# Amuc_1728 Two component transcriptional regulator, winged helix family, Akkermansia muciniphila

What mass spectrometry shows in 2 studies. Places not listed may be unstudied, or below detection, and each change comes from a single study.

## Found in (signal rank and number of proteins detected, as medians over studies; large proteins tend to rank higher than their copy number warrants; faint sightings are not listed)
- cultured cells; rank 790 of 1500 (1 study)

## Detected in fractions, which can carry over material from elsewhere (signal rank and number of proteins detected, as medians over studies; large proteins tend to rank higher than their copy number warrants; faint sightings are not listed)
- cultured cells, extracellular vesicles; rank 150 of 1200 (1 study)
- cultured cells, EV-free supernatant; rank 250 of 1000 (1 study)